Title: FA 12:0;O

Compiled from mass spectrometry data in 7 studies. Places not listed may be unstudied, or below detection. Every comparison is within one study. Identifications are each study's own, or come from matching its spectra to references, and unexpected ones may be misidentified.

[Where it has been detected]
blood serum (Homo sapiens); 3 studies
larva (Danio rerio); 1 study
breast milk (Homo sapiens); 1 study
blood plasma (Homo sapiens); 1 study
blood plasma (Rattus norvegicus); 1 study
lung (Rattus norvegicus); 1 study
liver (Rattus norvegicus); 1 study
brown adipose tissue (Rattus norvegicus); 1 study
white adipose tissue (Rattus norvegicus); 1 study
kidney (Rattus norvegicus); 1 study
heart (Rattus norvegicus); 1 study

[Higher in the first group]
type 2 diabetes mellitus vs healthy control — serum of adults — 1.6x (n=100)